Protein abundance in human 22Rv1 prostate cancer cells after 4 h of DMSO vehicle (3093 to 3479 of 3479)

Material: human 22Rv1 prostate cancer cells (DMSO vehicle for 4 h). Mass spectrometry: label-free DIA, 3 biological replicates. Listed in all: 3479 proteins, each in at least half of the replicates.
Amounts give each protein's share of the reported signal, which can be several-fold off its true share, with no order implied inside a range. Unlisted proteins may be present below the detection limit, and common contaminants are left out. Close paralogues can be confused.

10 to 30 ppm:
gene name	protein name
AAGAB	Alpha- and gamma-adaptin-binding protein p34
AAMP	Angio-associated migratory cell protein
AAR2	Protein AAR2 homolog
ABCB10	ATP-binding cassette sub-family B member 10, mitochondrial
ABCF1	ATP-binding cassette sub-family F member 1
ACAD10	Acyl-CoA dehydrogenase family member 10
ACP3	Prostatic acid phosphatase
ADPGK	ADP-dependent glucokinase
ADSL	Adenylosuccinate lyase
AGFG1	Arf-GAP domain and FG repeat-containing protein 1
AGRN	Agrin
AKR7A3/AKR7L	Aldo-keto reductase family 7 member A3
ALKBH5	RNA demethylase ALKBH5
ANKFY1	Rabankyrin-5
ANKS1A	Ankyrin repeat and SAM domain-containing protein 1A
AP1S1	AP-1 complex subunit sigma-1A
ARHGAP6	Rho GTPase-activating protein 6
ARHGEF2	Rho guanine nucleotide exchange factor 2
ARL14EP	ARL14 effector protein
ARL3	ADP-ribosylation factor-like protein 3
ARL8B	ADP-ribosylation factor-like protein 8B
ARNT	Aryl hydrocarbon receptor nuclear translocator
ATAD2B	ATPase family AAA domain-containing protein 2B
ATG7	Ubiquitin-like modifier-activating enzyme ATG7
ATP6V1D	V-type proton ATPase subunit D
AUH	Methylglutaconyl-CoA hydratase, mitochondrial
BCAP29	B-cell receptor-associated protein 29
BCORL1	BCL-6 corepressor-like protein 1
BIRC5	Baculoviral IAP repeat-containing protein 5
BPTF	Nucleosome-remodeling factor subunit BPTF
BRD1	Bromodomain-containing protein 1
BRI3BP	BRI3-binding protein
BRIX1	Ribosome biogenesis protein BRX1 homolog
BUD13	BUD13 homolog
CACTIN	Splicing factor Cactin
CAMLG	Guided entry of tail-anchored proteins factor CAMLG
CAPG	Macrophage-capping protein
CBX4	E3 SUMO-protein ligase CBX4
CC2D1B	Coiled-coil and C2 domain-containing protein 1B
CCDC9	Coiled-coil domain-containing protein 9
CCNB1	G2/mitotic-specific cyclin-B1
CDC20	Cell division cycle protein 20 homolog
CDC42BPG	Serine/threonine-protein kinase MRCK gamma
CDCA2	Cell division cycle-associated protein 2
CDK12	Cyclin-dependent kinase 12
CDK19	Cyclin-dependent kinase 19
CDK9	Cyclin-dependent kinase 9
CDKAL1	Threonylcarbamoyladenosine tRNA methylthiotransferase
CENPC	Centromere protein C
CENPH	Centromere protein H
CENPT	Centromere protein T
CEP170	Centrosomal protein of 170 kDa
CFAP36	Cilia- and flagella-associated protein 36
CHD8	Chromodomain-helicase-DNA-binding protein 8
CIB1	Calcium and integrin-binding protein 1
CKAP2	Cytoskeleton-associated protein 2
CKS2	Cyclin-dependent kinases regulatory subunit 2
CLASP1	CLIP-associating protein 1
COBL	Protein cordon-bleu
COPS7A	COP9 signalosome complex subunit 7a
COPS7B	COP9 signalosome complex subunit 7b
COQ8A	Atypical kinase COQ8A, mitochondrial
CRTC2	CREB-regulated transcription coactivator 2
CRYBG1	Beta/gamma crystallin domain-containing protein 1
CSTB	Cystatin-B
CTAG2	Cancer/testis antigen 2
CTR9	RNA polymerase-associated protein CTR9 homolog
CTSC	Dipeptidyl peptidase 1
DAP3	Small ribosomal subunit protein mS29
DCAF8	DDB1- and CUL4-associated factor 8
DCAKD	Dephospho-CoA kinase domain-containing protein
DCTN4	Dynactin subunit 4
DHX34	Probable ATP-dependent RNA helicase DHX34
DHX36	ATP-dependent DNA/RNA helicase DHX36
DNAJC13	DnaJ homolog subfamily C member 13
DNPEP	Aspartyl aminopeptidase
DNTTIP1	Deoxynucleotidyltransferase terminal-interacting protein 1
DSN1	Kinetochore-associated protein DSN1 homolog
DUS2	tRNA-dihydrouridine(20) synthase [NAD(P)+]-like
DYNLL1	Dynein light chain 1, cytoplasmic
EAPP	E2F-associated phosphoprotein
EEF1E1	Eukaryotic translation elongation factor 1 epsilon-1
EFHD2	EF-hand domain-containing protein D2
EIF1AD	Probable RNA-binding protein EIF1AD
EIF2AK2	Interferon-induced, double-stranded RNA-activated protein kinase
EIF2B1	Translation initiation factor eIF2B subunit alpha
EIF2B4	Translation initiation factor eIF2B subunit delta
EIF4ENIF1	Eukaryotic translation initiation factor 4E transporter
EIF4G3	Eukaryotic translation initiation factor 4 gamma 3
ELF2	ETS-related transcription factor Elf-2
ELMO3	Engulfment and cell motility protein 3
ENO3	Beta-enolase
EPM2AIP1	EPM2A-interacting protein 1
EPN3	Epsin-3
ERAP1	Endoplasmic reticulum aminopeptidase 1
ERCC5	DNA excision repair protein ERCC-5
ERCC6	Chimeric ERCC6-PGBD3 protein
ESRRA	Steroid hormone receptor ERR1
FAAH	Fatty-acid amide hydrolase 1
FAF2	FAS-associated factor 2
FAH	Fumarylacetoacetase
FAM117B	Protein FAM117B
FKBP9	Peptidyl-prolyl cis-trans isomerase FKBP9
FLAD1	FAD synthase
FMR1	Fragile X messenger ribonucleoprotein 1
FSCN1	Fascin
FUT11	GDP-fucose protein O-fucosyltransferase 4
GALE	UDP-glucose 4-epimerase
GCC2	GRIP and coiled-coil domain-containing protein 2
GLE1	mRNA export factor GLE1
GLRX	Glutaredoxin-1
GLRX5	Glutaredoxin-related protein 5, mitochondrial
GLUL	Glutamine synthetase
GMPPA	Mannose-1-phosphate guanylyltransferase regulatory subunit alpha
GNAI3	Guanine nucleotide-binding protein G(i) subunit alpha-3
GNAQ	Guanine nucleotide-binding protein G(q) subunit alpha
GOLIM4	Golgi integral membrane protein 4
GOLT1B	Vesicle transport protein GOT1B
GORAB	RAB6-interacting golgin
GPATCH2	G patch domain-containing protein 2
GPRIN1	G protein-regulated inducer of neurite outgrowth 1
GRB7	Growth factor receptor-bound protein 7
GRK2	Beta-adrenergic receptor kinase 1
GTPBP6	Putative GTP-binding protein 6
HELLS	Lymphoid-specific helicase
HIGD2A	HIG1 domain family member 2A, mitochondrial
HLA-A	HLA class I histocompatibility antigen, A alpha chain
HMBOX1	Homeobox-containing protein 1
HNRNPLL	Heterogeneous nuclear ribonucleoprotein L-like
HOOK3	Protein Hook homolog 3
HSPA14	Heat shock 70 kDa protein 14
IBA57	Iron-sulfur cluster assembly factor IBA57, mitochondrial
INF2	Inverted formin-2
IRAK4	Interleukin-1 receptor-associated kinase 4
ISCU	Iron-sulfur cluster assembly enzyme ISCU
IST1	IST1 homolog
ITGB5	Integrin beta-5
KANSL2	KAT8 regulatory NSL complex subunit 2
KCTD12	BTB/POZ domain-containing protein KCTD12
KIF18B	Kinesin-like protein KIF18B
KIF23	Kinesin-like protein KIF23
LAMC1	Laminin subunit gamma-1
LARP1B	La-related protein 1B
LDLR	Low-density lipoprotein receptor
LGALS8	Galectin-8
LIN54	Protein lin-54 homolog
LMTK2	Serine/threonine-protein kinase LMTK2
LRRC57	Leucine-rich repeat-containing protein 57
LRRFIP2	Leucine-rich repeat flightless-interacting protein 2
LRSAM1	E3 ubiquitin-protein ligase LRSAM1
LUC7L3	Luc7-like protein 3
MAP2K2	Dual specificity mitogen-activated protein kinase kinase 2
MAP3K7	Mitogen-activated protein kinase kinase kinase 7
MASTL	Serine/threonine-protein kinase greatwall
MBLAC2	Acyl-coenzyme A thioesterase MBLAC2
MCM3AP	Germinal-center associated nuclear protein
MECR	Enoyl-[acyl-carrier-protein] reductase, mitochondrial
MED12	Mediator of RNA polymerase II transcription subunit 12
MED15	Mediator of RNA polymerase II transcription subunit 15
MED16	Mediator of RNA polymerase II transcription subunit 16
MED17	Mediator of RNA polymerase II transcription subunit 17
MED22	Mediator of RNA polymerase II transcription subunit 22
METTL15	12S rRNA N(4)-cytidine methyltransferase METTL15
MLST8	Target of rapamycin complex subunit LST8
MPRIP	Myosin phosphatase Rho-interacting protein
MRI1	Methylthioribose-1-phosphate isomerase
MRPL3	Large ribosomal subunit protein uL3m
MRPL57	Large ribosomal subunit protein mL63
MRRF	Ribosome-recycling factor, mitochondrial
MSL1	Male-specific lethal 1 homolog
MTIF3	Translation initiation factor IF-3, mitochondrial
MYO19	Unconventional myosin-XIX
NAA40	N-alpha-acetyltransferase 40
NAE1	NEDD8-activating enzyme E1 regulatory subunit
NAV1	Neuron navigator 1
NCDN	Neurochondrin
NECTIN2	Nectin-2
NELFCD	Negative elongation factor C/D
NENF	Neudesin
NFIX	Nuclear factor 1 X-type
NFKB2	Nuclear factor NF-kappa-B p100 subunit
NHSL1	NHS-like protein 1
NIFK	MKI67 FHA domain-interacting nucleolar phosphoprotein
NME6	Nucleoside diphosphate kinase 6
NOA1	Nitric oxide-associated protein 1
NOL10	Nucleolar protein 10
NPAT	Protein NPAT
NSUN4	5-cytosine rRNA methyltransferase NSUN4
NUCB2	Nucleobindin-2
NUP160	Nuclear pore complex protein Nup160
NUP188	Nucleoporin NUP188
NXT1	NTF2-related export protein 1
OGT	UDP-N-acetylglucosamine--peptide N-acetylglucosaminyltransferase 110 kDa subunit
OPLAH	5-oxoprolinase
ORC2	Origin recognition complex subunit 2
OSBPL10	Oxysterol-binding protein-related protein 10
OSBPL3	Oxysterol-binding protein-related protein 3
OSBPL8	Oxysterol-binding protein-related protein 8
P3H4	Endoplasmic reticulum protein SC65
PAFAH1B2	Platelet-activating factor acetylhydrolase IB subunit alpha2
PAXBP1	PAX3- and PAX7-binding protein 1
PDE4D	3',5'-cyclic-AMP phosphodiesterase 4D
PDK1	[Pyruvate dehydrogenase (acetyl-transferring)] kinase isozyme 1, mitochondrial
PDPR	Pyruvate dehydrogenase phosphatase regulatory subunit, mitochondrial
PEA15	Astrocytic phosphoprotein PEA-15
PEX6	Peroxisomal ATPase PEX6
PHC2	Polyhomeotic-like protein 2
PKP4	Plakophilin-4
PLA2G3	Group 3 secretory phospholipase A2
PMM1	Phosphomannomutase 1
PMS2	Mismatch repair endonuclease PMS2
POGLUT1	Protein O-glucosyltransferase 1
POGLUT3	Protein O-glucosyltransferase 3
POLR3B	DNA-directed RNA polymerase III subunit RPC2
POMP	Proteasome maturation protein
PPIL3	Peptidyl-prolyl cis-trans isomerase-like 3
PPIP5K1	Inositol hexakisphosphate and diphosphoinositol-pentakisphosphate kinase 1
PRC1	Protein regulator of cytokinesis 1
PRODH	Proline dehydrogenase 1, mitochondrial
PRPF38B	Pre-mRNA-splicing factor 38B
PRR12	Proline-rich protein 12
PSMD5	26S proteasome non-ATPase regulatory subunit 5
PSMG4	Proteasome assembly chaperone 4
PTPN1	Tyrosine-protein phosphatase non-receptor type 1
PTPN2	Tyrosine-protein phosphatase non-receptor type 2
PTPN6	Tyrosine-protein phosphatase non-receptor type 6
PXN	Paxillin
RAB11FIP1	Rab11 family-interacting protein 1
RAB35	Ras-related protein Rab-35
RAB3D	Ras-related protein Rab-3D
RAD50	DNA repair protein RAD50
RAD51	DNA repair protein RAD51 homolog 1
RAD9A	Cell cycle checkpoint control protein RAD9A
RAI1	Retinoic acid-induced protein 1
RALA	Ras-related protein Ral-A
RALB	Ras-related protein Ral-B
RALGPS2	Ras-specific guanine nucleotide-releasing factor RalGPS2
RASSF7	Ras association domain-containing protein 7
RIPK1	Receptor-interacting serine/threonine-protein kinase 1
RNF220	E3 ubiquitin-protein ligase RNF220
RNGTT	mRNA-capping enzyme
ROCK1	Rho-associated protein kinase 1
ROCK2	Rho-associated protein kinase 2
RPA3	Replication protein A 14 kDa subunit
RPAP1	RNA polymerase II-associated protein 1
RPL7L1	Ribosomal protein uL30-like
RPS6KB2	Ribosomal protein S6 kinase beta-2
RRAS2	Ras-related protein R-Ras2
RSL24D1	Probable ribosome biogenesis protein RLP24
RTCA	RNA 3'-terminal phosphate cyclase
RTN3	Reticulon-3
RTN4IP1	NAD(P)H oxidoreductase RTN4IP1, mitochondrial
S100P	Protein S100-P
SAMM50	Sorting and assembly machinery component 50 homolog
SCARB2	Lysosome membrane protein 2
SCYL2	SCY1-like protein 2
SETD7	Histone-lysine N-methyltransferase SETD7
SGF29	SAGA-associated factor 29
SH3BP1	SH3 domain-binding protein 1
SKA3	Spindle and kinetochore-associated protein 3
SKP1	S-phase kinase-associated protein 1
SLC25A11	Mitochondrial 2-oxoglutarate/malate carrier protein
SLC25A24	Mitochondrial adenyl nucleotide antiporter SLC25A24
SLU7	Pre-mRNA-splicing factor SLU7
SMAD1	Mothers against decapentaplegic homolog 1
SNRPB/SNRPN	Small nuclear ribonucleoprotein-associated proteins B and B'
SPAG5	Sperm-associated antigen 5
SPTLC2	Serine palmitoyltransferase 2
SRA1	Steroid receptor RNA activator 1
SRCAP	Helicase SRCAP
SRGAP2	SLIT-ROBO Rho GTPase-activating protein 2
SRP72	Signal recognition particle subunit SRP72
STAG2	Cohesin subunit SA-2
STEEP1	STING ER exit protein
STK24	Serine/threonine-protein kinase 24
STRBP	Spermatid perinuclear RNA-binding protein
STX10	Syntaxin-10
SYNRG	Synergin gamma
TAF10	Transcription initiation factor TFIID subunit 10
TBK1	Serine/threonine-protein kinase TBK1
TBL1XR1	F-box-like/WD repeat-containing protein TBL1XR1
TBPL1	TATA box-binding protein-like 1
TCAF1	TRPM8 channel-associated factor 1
TDP2	Tyrosyl-DNA phosphodiesterase 2
TDRD3	Tudor domain-containing protein 3
THNSL1	Threonine synthase-like 1
TIMM23	Mitochondrial import inner membrane translocase subunit Tim23
TJAP1	Tight junction-associated protein 1
TMEM134	Transmembrane protein 134
TMF1	TATA element modulatory factor
TPBG	Trophoblast glycoprotein
TPRN	Taperin
TRAPPC8	Trafficking protein particle complex subunit 8
TRMT10C	tRNA methyltransferase 10 homolog C
TRUB2	Pseudouridylate synthase TRUB2, mitochondrial
TSEN54	tRNA-splicing endonuclease subunit Sen54
TSNAX	Translin-associated protein X
TSR2	Pre-rRNA-processing protein TSR2 homolog
TWNK	Twinkle mtDNA helicase
TXLNG	Gamma-taxilin
UBFD1	Ubiquitin domain-containing protein UBFD1
UBQLN1	Ubiquilin-1
UGP2	UTP--glucose-1-phosphate uridylyltransferase
USP16	Ubiquitin carboxyl-terminal hydrolase 16
USP42	Ubiquitin carboxyl-terminal hydrolase 42
USP54	Ubiquitin carboxyl-terminal hydrolase 54
USP9X	Ubiquitin carboxyl-terminal hydrolase 9X
UTP15	U3 small nucleolar RNA-associated protein 15 homolog
UVSSA	UV-stimulated scaffold protein A
VDAC3	Non-selective voltage-gated ion channel VDAC3
VIRMA	Protein virilizer homolog
VPS29	Vacuolar protein sorting-associated protein 29
VPS37A	Vacuolar protein sorting-associated protein 37A
VPS45	Vacuolar protein sorting-associated protein 45
WASH6P	WAS protein family homolog 6
WDR55	WD repeat-containing protein 55
XPC	DNA repair protein complementing XP-C cells
XPO5	Exportin-5
YBX3	Y-box-binding protein 3
YIPF4	Protein YIPF4
YJU2	Splicing factor YJU2
ZBTB7B	Zinc finger and BTB domain-containing protein 7B
ZNF148	Zinc finger protein 148
ZNF318	Zinc finger protein 318
ZNF384	Zinc finger protein 384
ZNF768	Zinc finger protein 768
ZNG1A	Zinc-regulated GTPase metalloprotein activator 1A
ZNHIT2	Zinc finger HIT domain-containing protein 2
ZWILCH	Protein zwilch homolog

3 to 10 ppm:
gene	protein
ABRACL	Costars family protein ABRACL
ACBD3	Golgi resident protein GCP60
AFF4	AF4/FMR2 family member 4
ARHGEF7	Rho guanine nucleotide exchange factor 7
ARMC10	Armadillo repeat-containing protein 10
BOD1L1	Biorientation of chromosomes in cell division protein 1-like 1
BPNT2	Golgi-resident adenosine 3',5'-bisphosphate 3'-phosphatase
BRD9	Bromodomain-containing protein 9
BTAF1	TATA-binding protein-associated factor 172
BTN2A1	Butyrophilin subfamily 2 member A1
C1orf174	UPF0688 protein C1orf174
COQ5	2-methoxy-6-polyprenyl-1,4-benzoquinol methylase, mitochondrial
DCAF1	DDB1- and CUL4-associated factor 1
DDX59	Probable ATP-dependent RNA helicase DDX59
DGCR8	Microprocessor complex subunit DGCR8
EGFR	Epidermal growth factor receptor
EML2	Echinoderm microtubule-associated protein-like 2
EPS15	Epidermal growth factor receptor substrate 15
GMFB	Glia maturation factor beta
GNA13	Guanine nucleotide-binding protein subunit alpha-13
GORASP2	Golgi reassembly-stacking protein 2
GPN3	GPN-loop GTPase 3
GSTT1	Glutathione S-transferase theta-1
HDHD2	Haloacid dehalogenase-like hydrolase domain-containing protein 2
HMMR	Hyaluronan mediated motility receptor
HS1BP3	HCLS1-binding protein 3
JPH1	Junctophilin-1
KIAA0319L	Dyslexia-associated protein KIAA0319-like protein
LGMN	Legumain
MAP1B	Microtubule-associated protein 1B
MAP7D1	MAP7 domain-containing protein 1
MICALL1	MICAL-like protein 1
MOCS2	Molybdopterin synthase catalytic subunit
MTX2	Metaxin-2
MTX3	Metaxin-3
NF1	Neurofibromin
OCIAD2	OCIA domain-containing protein 2
PACS1	Phosphofurin acidic cluster sorting protein 1
PACSIN3	Protein kinase C and casein kinase substrate in neurons protein 3
PARG	Poly(ADP-ribose) glycohydrolase
PARP2	Poly [ADP-ribose] polymerase 2
PCCA	Propionyl-CoA carboxylase alpha chain, mitochondrial
PPP6R1	Serine/threonine-protein phosphatase 6 regulatory subunit 1
PTPMT1	Phosphatidylglycerophosphatase and protein-tyrosine phosphatase 1
PWP2	Periodic tryptophan protein 2 homolog
SARAF	Store-operated calcium entry-associated regulatory factor
SETD1A	Histone-lysine N-methyltransferase SETD1A
SETD3	Actin-histidine N-methyltransferase
SNX4	Sorting nexin-4
TEPSIN	AP-4 complex accessory subunit Tepsin
TMED1	Transmembrane emp24 domain-containing protein 1
TSC2	Tuberin
UACA	Uveal autoantigen with coiled-coil domains and ankyrin repeats
USP3	Ubiquitin carboxyl-terminal hydrolase 3
WASHC2A	WASH complex subunit 2A

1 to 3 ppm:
gene	protein
APLP2	Amyloid beta precursor like protein 2
PDSS1	All trans-polyprenyl-diphosphate synthase PDSS1
SP3	Transcription factor Sp3